== ZMO0582 – tetrahydrofolate synthase in Zymomonas mobilis ==

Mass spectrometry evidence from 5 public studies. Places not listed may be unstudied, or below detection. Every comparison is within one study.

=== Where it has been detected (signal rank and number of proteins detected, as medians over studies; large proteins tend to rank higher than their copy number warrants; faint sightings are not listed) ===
- cultured cells: rank 430 of 1500 (5 studies, 390 to 510)

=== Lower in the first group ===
- cellobiose-adapted growth vs glucose growth, in cell pellets of Zymomonas mobilis ZM4 expressing Caulobacter crescentus glycosyl hydrolase GH3: 1.5x (n=3)
- 100% hydrolysate vs minimal medium, in Zymomonas mobilis ZM4 cultures grown anaerobically: 1.6x (n=3)
- 0.8 M ethanol vs untreated minimal medium, in Zymomonas mobilis ZM4 cultures grown anaerobically: 1.7x (n=3)